== Homo sapiens TMEM126A Transmembrane protein 126A (entries 1 to 218 of 655) ==

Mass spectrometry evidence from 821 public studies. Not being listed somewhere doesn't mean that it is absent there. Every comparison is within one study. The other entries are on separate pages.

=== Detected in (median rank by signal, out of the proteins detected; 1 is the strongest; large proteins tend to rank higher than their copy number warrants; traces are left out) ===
- OMM2.5 cells; no. 150 of 3400 (1 study)
- perirhinal cortex; no. 470 of 4900 (1 study)
- 2-cell embryo; no. 560 of 6100 (1 study)
- germinal vesicle oocytes; no. 620 of 6000 (1 study)
- sperm; no. 540 of 4000 (7 studies, 350 to 1600)
- occipital artery; no. 680 of 4200 (1 study)
- OV231 cells; no. 900 of 7200 (1 study)
- interventricular septum; no. 910 of 5400 (1 study)
- cardiac microtissue; no. 710 of 3300 (1 study)
- cultured adipocytes; no. 960 of 6000 (1 study)
- temporal artery; no. 810 of 4200 (1 study)
- CA1 region of hippocampus; no. 990 of 5300 (1 study)
- blastocyst; no. 1000 of 5800 (1 study)
- KGN cells; no. 800 of 3500 (1 study)
- myocardium; no. 740 of 2800 (1 study)
- jejunal enterocytes; no. 1100 of 6200 (1 study)
- left ventricle; no. 1000 of 5000 (5 studies, 450 to 1500)
- PEO1 cells; no. 1100 of 6300 (1 study)
- heart; no. 940 of 4200 (3 studies, 880 to 970)
- heart left ventricle; no. 1100 of 5500 (3 studies, 640 to 1900)
- hepatic stellate cells; no. 1200 of 6400 (1 study)
- iPSC-derived dopaminergic neurons; no. 1400 of 8800 (1 study)
- BE(2)-C cells; no. 1400 of 7400 (1 study)
- MEG-01 cells; no. 1300 of 7300 (2 studies, 1100 to 1500)
- NCI-H660 cells; no. 1500 of 9500 (1 study)
- iPSC-derived neurons; no. 1300 of 6900 (5 studies, 1000 to 5300)
- entorhinal cortex; no. 1100 of 4800 (1 study)
- KM12 cells; no. 1400 of 6700 (1 study)
- CaOV3 cells; no. 1300 of 5000 (1 study)
- liver sinusoidal endothelial cells; no. 1500 of 6800 (1 study)
- hippocampus; no. 1300 of 4800 (3 studies, 1300 to 1800)
- differentiated neurons; no. 1100 of 3200 (1 study)
- temporal cortex; no. 1300 of 4800 (2 studies, 1200 to 1400)
- bile duct; no. 1300 of 4600 (1 study)
- oocytes; no. 840 of 1900 (1 study)
- craniopharyngioma; no. 1200 of 3600 (1 study)
- cultured cancer cells; no. 1800 of 8300 (1 study)
- IMR-90 cells; no. 1700 of 7500 (1 study)
- neural stem cells; no. 1800 of 8400 (2 studies)
- jejunal mucosa; no. 1600 of 6400 (1 study)
- lung microvascular endothelial cells; no. 1400 of 4600 (1 study)
- exocrine pancreas; no. 1500 of 5800 (2 studies, 1100 to 1900)
- LX-2 cells; no. 1700 of 7300 (2 studies, 1400 to 2000)
- diffuse intrinsic pontine glioma cells; no. 1000 of 2600 (1 study)
- KURAMOCHI cells; no. 1500 of 5100 (1 study)
- skeletal muscle; no. 1000 of 2400 (10 studies, middle half 950 to 1400)
- leukemic stem/progenitor cells; no. 1800 of 7800 (1 study)
- OVSAHO cells; no. 1500 of 5000 (1 study)
- skeletal muscle fibers; no. 960 of 2200 (3 studies, 810 to 1100)
- N/TERT-1 keratinocytes; no. 1700 of 6900 (1 study)
- head and neck squamous cell carcinoma tumor; no. 2000 of 9200 (1 study)
- valve interstitial cells; no. 1800 of 7600 (1 study)
- left ventricle myocardium; no. 1100 of 2700 (2 studies, 510 to 1700)
- iPSC-derived endothelial cells; no. 1800 of 6700 (1 study)
- mobilized peripheral blood CD34+ cells; no. 2000 of 8300 (1 study)
- myospheres; no. 1100 of 2500 (1 study)
- H460 cells; no. 1800 of 6500 (1 study)
- cerebral cortex; no. 1600 of 5500 (4 studies, 1300 to 2100)
- EGI-1 cells; no. 1700 of 5800 (1 study)
- hepatocytes; no. 1300 of 3500 (7 studies, 760 to 1600)
- glioblastoma stem cells; no. 1100 of 2500 (1 study)
- U-87 MG cells; no. 1900 of 7400 (3 studies, 120 to 3500)
- HT-1080 cells; no. 1800 of 6600 (4 studies, 1400 to 2500)
- endothelial colony forming cells; no. 2100 of 8300 (1 study)
- Panc-1 cells; no. 1900 of 7200 (4 studies, 1800 to 2000)
- HMy2.C1R cells; no. 2000 of 7700 (1 study)
- OMM2.3 cells; no. 1300 of 3300 (1 study)
- left atrium; no. 1700 of 5300 (1 study)
- HEK293T cells (Homo sapiens with Severe acute respiratory syndrome coronavirus 2); no. 1700 of 5200 (1 study)
- iPSC-derived macrophages; no. 1700 of 5300 (3 studies, 1100 to 1700)
- LNCaP AI cells; no. 1900 of 6700 (1 study)
- H441 cells; no. 2000 of 7600 (3 studies, 1600 to 3300)
- neuroblastoma cells; no. 1500 of 3800 (1 study)
- right atrial appendage; no. 1500 of 3900 (1 study)
- H1299 cells; no. 2100 of 7500 (2 studies, 1300 to 2800)
- microglia; no. 2000 of 7200 (1 study)
- liver spheroids; no. 1500 of 3700 (2 studies, 920 to 2000)
- gastric cancer cell lines; no. 2100 of 7500 (1 study)
- brain; no. 1700 of 4900 (4 studies, 580 to 2000)
- kidney endothelial cells; no. 2200 of 8500 (1 study)
- frontal cortex; no. 1500 of 3700 (3 studies, 660 to 2000)
- WM239A cells; no. 2100 of 7200 (1 study)
- Huh7 cells (Homo sapiens with Severe acute respiratory syndrome coronavirus 2); no. 2100 of 7600 (1 study)
- iPSC-derived microglia; no. 2000 of 6500 (3 studies, 1800 to 4200)
- pericytes; no. 2000 of 6500 (1 study)
- Huh7 cells; no. 2100 of 7300 (10 studies, middle half 1400 to 2400)
- kidney; no. 1600 of 4200 (4 studies, 950 to 2200)
- MKN45 cells; no. 1200 of 2400 (1 study)
- LNCaP cells; no. 2000 of 6100 (6 studies, 1200 to 2300)
- Huh7 cells (Homo sapiens with SARS coronavirus); no. 2000 of 6500 (1 study)
- SK-MEL-2 cells; no. 2000 of 6600 (1 study)
- PSN1 cells; no. 2400 of 8900 (1 study)
- OVCAR-3 cells; no. 2300 of 8700 (2 studies, 1600 to 3000)
- QBI-293 cells; no. 2100 of 7000 (1 study)
- cholangiocytes; no. 2200 of 7500 (1 study)
- lung endothelial cells; no. 2300 of 8500 (1 study)
- T cells; no. 1800 of 5100 (3 studies, 1800 to 2400)
- MV4-11 cells; no. 2100 of 6700 (5 studies, 1700 to 4000)
- OV81.2 cells; no. 2200 of 7200 (1 study)
- differentiated neural progenitor cells; no. 2000 of 5900 (1 study)
- thoracic aorta; no. 2100 of 6800 (1 study)
- Huh7 cells (Homo sapiens with MERS coronavirus); no. 2100 of 6900 (1 study)
- ABC-1 cells; no. 1500 of 3300 (1 study)
- iPSC-derived cardiomyocytes; no. 2100 of 6300 (4 studies, 1400 to 2700)
- LGG275 astrocytoma cells; no. 1900 of 5300 (1 study)
- HMC3 cells; no. 2400 of 8100 (2 studies, 1200 to 3500)
- UM-UC-3 cells; no. 1900 of 5200 (1 study)
- prefrontal cortex; no. 1900 of 5000 (2 studies, 970 to 2800)
- hippocampal graft (Homo sapiens with Mus musculus); no. 2300 of 7600 (1 study)
- HEL cells; no. 2000 of 5500 (1 study)
- MDA-MB-415 cells; no. 1700 of 4000 (1 study)
- subcutaneous adipose tissue; no. 1800 of 4800 (2 studies)
- skin; no. 1900 of 5000 (2 studies, 1800 to 2000)
- pericytes (Homo sapiens with Human immunodeficiency virus 1 with Severe acute respiratory syndrome coronavirus 2); no. 2200 of 6500 (1 study)
- VM-Cub-1 cells; no. 1300 of 2400 (1 study)
- cardiac endothelial cells; no. 2500 of 8400 (1 study)
- OE19 cells; no. 1500 of 3200 (1 study)
- adipocytes; no. 1600 of 3700 (2 studies, 1500 to 1800)
- liver; no. 1900 of 4800 (16 studies, middle half 1500 to 2700)
- THP-1 macrophages; no. 1900 of 4900 (5 studies, 1700 to 3300)
- SCaBER cells; no. 2000 of 5400 (1 study)
- occipital cortex; no. 1700 of 3800 (1 study)
- OE33 cells; no. 2000 of 5500 (1 study)
- A673 cells; no. 2100 of 5900 (2 studies, 1800 to 2400)
- SW1463 cells; no. 2500 of 8600 (1 study)
- primary hepatocytes; no. 2000 of 5400 (2 studies, 1800 to 2300)
- exocrine pancreas parenchyma; no. 2100 of 5900 (1 study)
- DLD-1 cells; no. 2600 of 8900 (3 studies, 2200 to 3600)
- adrenal gland; no. 2300 of 6900 (2 studies, 930 to 3600)
- 293T cells (Homo sapiens with Severe acute respiratory syndrome coronavirus 2); no. 2400 of 7600 (1 study)
- premotor cortex; no. 1700 of 3700 (1 study)
- Caco-2 cells; no. 1900 of 4900 (4 studies, 1000 to 3100)
- myotubes; no. 1900 of 4800 (1 study)
- LS1034 cells; no. 2500 of 7900 (1 study)
- induced pluripotent stem cells; no. 2400 of 7700 (14 studies, middle half 2000 to 2900)
- JHOC-5 cells; no. 2300 of 6900 (2 studies, 1900 to 2700)
- granulosa cells; no. 1800 of 4000 (4 studies, 1600 to 1800)
- 293T cells; no. 2400 of 7600 (1 study)
- testis; no. 1700 of 3900 (2 studies, 1100 to 2400)
- SNU-C5 cells (Homo sapiens with Escherichia coli); no. 2700 of 9100 (1 study)
- placenta barrier model; no. 2300 of 7000 (1 study)
- brain endothelial cells; no. 2600 of 8500 (1 study)
- HepG2 cells; no. 2400 of 7000 (16 studies, middle half 2100 to 2700)
- prostate cancer cells; no. 2600 of 8400 (2 studies, 1900 to 3200)
- SW620 cells; no. 2300 of 6700 (4 studies, 1400 to 4000)
- right atrium; no. 2000 of 5200 (2 studies, 1600 to 2500)
- iPSC-derived midbrain dopaminergic neurons; no. 2400 of 6800 (2 studies, 1800 to 2900)
- pericytes (Homo sapiens with Severe acute respiratory syndrome coronavirus 2); no. 2300 of 6500 (1 study)
- RERF-LC-KJ cells; no. 1600 of 3300 (1 study)
- bladder cancer cell lines; no. 2000 of 4900 (1 study)
- NUGC-4 cells; no. 1400 of 2300 (1 study)
- ChiPS4 cells; no. 1800 of 3900 (1 study)
- BT-474 cells; no. 2500 of 7700 (2 studies, 1700 to 3400)
- proximal tubular epithelial cells; no. 2300 of 6400 (1 study)
- A549 cells (Homo sapiens with Influenza A virus); no. 2700 of 8600 (3 studies, 1500 to 3400)
- SK-N-BE(2) cells; no. 2300 of 6600 (2 studies, 1700 to 3000)
- prostate cancer organoids; no. 2400 of 7100 (1 study)
- RH36 cells; no. 1900 of 4300 (1 study)
- hepatocyte spheroids; no. 1600 of 3200 (3 studies, 1600 to 1800)
- Merkel cell carcinoma xenograft tumor (Homo sapiens with Mus musculus); no. 3000 of 11000 (1 study)
- melanoma; no. 2500 of 7300 (1 study)
- HepaRG cells; no. 1400 of 2400 (1 study)
- jejunal enteroids; no. 2400 of 6700 (1 study)
- PC-3 cells; no. 2400 of 6600 (8 studies, middle half 2000 to 2600)
- blood outgrowth endothelial cells; no. 2700 of 8300 (1 study)
- NCI-H2030 cells; no. 2200 of 5600 (2 studies, 1900 to 2400)
- induced hepatocytes; no. 2200 of 5900 (1 study)
- neuroepithelial stem cells; no. 1700 of 3200 (1 study)
- H4 cells; no. 2100 of 5100 (1 study)
- SNU-C5 cells; no. 2600 of 8000 (1 study)
- liver endothelial cells; no. 2700 of 8400 (1 study)
- hepatocyte-like cells; no. 1700 of 3300 (1 study)
- articular chondrocytes; no. 2500 of 7200 (1 study)
- Huh1 cells; no. 2300 of 5900 (2 studies, 2200 to 2300)
- pancreatic islets; no. 2300 of 5800 (2 studies, 1900 to 2700)
- MFM223 and MDA-MB-231 cells; no. 2500 of 6900 (1 study)
- NCI-H1975 cells; no. 2600 of 7900 (1 study)
- KM12C cells; no. 2400 of 6800 (1 study)
- synovial fibroblasts; no. 2300 of 6000 (1 study)
- kidney cortex; no. 2000 of 4600 (2 studies)
- HCC1937 cells; no. 1900 of 4100 (1 study)
- OVCAR-8 cells; no. 2300 of 6000 (1 study)
- esophagus; no. 2300 of 5900 (2 studies, 2000 to 2600)
- MelJuSo cells; no. 2100 of 5000 (2 studies, 2000 to 2300)
- fibroblasts; no. 2300 of 6000 (4 studies, 1100 to 4400)
- colon goblet cells; no. 2500 of 6800 (1 study)
- K562 cells; no. 2400 of 6200 (17 studies, middle half 2100 to 2900)
- RD cells; no. 2700 of 7700 (2 studies, 2300 to 3000)
- hepatic progenitor cells; no. 1800 of 3400 (1 study)
- BLM cells; no. 2700 of 7700 (1 study)
- RKO cells; no. 2500 of 6600 (4 studies, 1900 to 3100)
- SK-OV-3 cells; no. 2200 of 4900 (2 studies, 1800 to 2600)
- MOLM-13 cells; no. 2700 of 7600 (2 studies, 1900 to 3500)
- CD4+ T cells; no. 2700 of 7700 (2 studies, 1500 to 3900)
- KM12SM cells; no. 2500 of 6700 (1 study)
- HGEK-16 gingival keratinocytes (Homo sapiens with Aggregatibacter actinomycetemcomitans); no. 1800 of 3300 (1 study)
- HT-29 cells; no. 2700 of 7500 (5 studies, 1400 to 4500)
- A549 cells (Homo sapiens with Human adenovirus C serotype 5); no. 2300 of 5600 (1 study)
- aortic endothelial cells; no. 2900 of 8600 (1 study)
- HFF-1 cells; no. 2300 of 5400 (3 studies, 2200 to 2800)
- bone marrow mesenchymal stromal cells; no. 2400 of 5800 (1 study)
- A375 cells; no. 2400 of 6000 (10 studies, middle half 2300 to 2800)
- Ishikawa cells; no. 2300 of 5400 (2 studies, 2300 to 2400)
- SH-SY5Y cells; no. 2800 of 7500 (11 studies, middle half 2000 to 3800)
- ME-1 cells; no. 2400 of 5800 (1 study)
- tumor pericytes; no. 2400 of 5600 (1 study)
- liver metastasis; no. 2700 of 7000 (1 study)
- LS180 cells; no. 3300 of 11000 (1 study)
- ES-2 cells; no. 2200 of 4800 (1 study)
- iPSC-derived astrocytes; no. 2600 of 6800 (4 studies, 900 to 4100)
- HUVEC; no. 2600 of 6500 (5 studies, 1500 to 3300)
- EA.hy926 cells; no. 2800 of 7900 (2 studies, 2400 to 3300)
- cytotrophoblast progenitor cells; no. 1700 of 2900 (1 study)
- transplanted colon organoids; no. 2200 of 4700 (1 study)
- T24 cells; no. 2800 of 7700 (2 studies, 2100 to 3500)
- SK-MEL-147 cells; no. 2900 of 8000 (1 study)
- muscle-tendon tissue; no. 1800 of 3000 (1 study)
- peripheral blood AML blasts; no. 2400 of 5500 (1 study)